**Proteins co-immunoprecipitated with menin from human Hs 578T triple-negative breast cancer cells**

Menin, encoded by MEN1, is a scaffold protein best known for binding the MLL/KMT2A and KMT2B histone H3K4 methyltransferase complexes. Depending on the tissue it can act as a tumour suppressor or as a tumour-promoting cofactor. Here menin was immunoprecipitated with a polyclonal antibody from lysates of Hs 578T cells, a triple-negative, basal-like breast cancer line. The comparison is against protein A beads incubated with the same lysate but no antibody.

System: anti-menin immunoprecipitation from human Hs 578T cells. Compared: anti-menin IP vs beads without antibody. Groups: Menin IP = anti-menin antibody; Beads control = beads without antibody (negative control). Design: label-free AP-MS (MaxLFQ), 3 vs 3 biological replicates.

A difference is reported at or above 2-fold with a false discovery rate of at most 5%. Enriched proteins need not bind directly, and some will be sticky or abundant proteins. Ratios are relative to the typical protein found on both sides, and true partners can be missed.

Of 541 proteins compared, 21 were enriched.

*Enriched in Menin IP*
Gene name,Name,Factor,Same direction in,q
MEN1,Menin,230x,3/3,0.0004
CSTF1,Cleavage stimulation factor subunit 1,29x,3/3,0.0007
CBLB,E3 ubiquitin-protein ligase CBL-B,28x,3/3,0.01
CAVIN3,Caveolae-associated protein 3,17x,3/3,0.0004
RBBP5,Retinoblastoma-binding protein 5,11x,3/3,4e-05
CAVIN1,Caveolae-associated protein 1,6x,3/3,4e-06
CSTF3,Cleavage stimulation factor subunit 3,3.7x,3/3,0.005
PYGB,"Glycogen phosphorylase, brain form",3.4x,3/3,0.0006
TJP1,Tight junction protein 1,2.8x,3/3,0.02
CAV1,Caveolin-1,2.2x,3/3,0.0007
DCTN3,Dynactin subunit 3,2.2x,3/3,0.006
U2AF1,Splicing factor U2AF 35 kDa subunit,2.1x,3/3,0.04

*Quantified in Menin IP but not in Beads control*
Symbol,Protein name,Replicates detected
IRF2BPL,Probable E3 ubiquitin-protein ligase IRF2BPL,3/3
SARNP,SAP domain-containing ribonucleoprotein,3/3
TRIP10,Cdc42-interacting protein 4,3/3
CSTF2/CSTF2T,Cleavage stimulation factor subunit 2,3/3
EXOSC4,Exosome complex component RRP41,3/3
EXOSC9,Exosome complex component RRP45,3/3
EXOSC3,Exosome complex component RRP40,3/3
DHX38,Pre-mRNA-splicing factor ATP-dependent RNA helicase PRP16,3/3
KMT2B,Histone-lysine N-methyltransferase 2B,3/3

Besides menin itself, the enriched proteins include RBBP5 and KMT2B, core members of the MLL/COMPASS-like methyltransferase complex that menin is known to join. Several cleavage stimulation factor subunits (CSTF1, CSTF2/CSTF2T, CSTF3) and RNA exosome components (EXOSC3, EXOSC4, EXOSC9) point to mRNA 3'-end processing and RNA turnover, and these exosome subunits were not detected in the bead control. The caveolar proteins CAV1, CAVIN1 and CAVIN3 are also enriched; they are plentiful in these mesenchymal-like cells, so they may be bound indirectly rather than through direct contact with menin.